Title: PF3D7_1477500 (Plasmodium RESA N-terminal domain-containing protein), Plasmodium falciparum [Q8IK60]

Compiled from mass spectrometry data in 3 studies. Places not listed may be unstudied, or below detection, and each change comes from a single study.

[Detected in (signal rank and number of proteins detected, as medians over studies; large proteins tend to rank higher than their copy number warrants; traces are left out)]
gametocytes — rank 1400 of 4300 (1 study)
asexual blood stage (Plasmodium falciparum with Homo sapiens) — rank 1800 of 5900 (1 study)
cultured cells — rank 1800 of 3800 (2 studies, 1500 to 2000)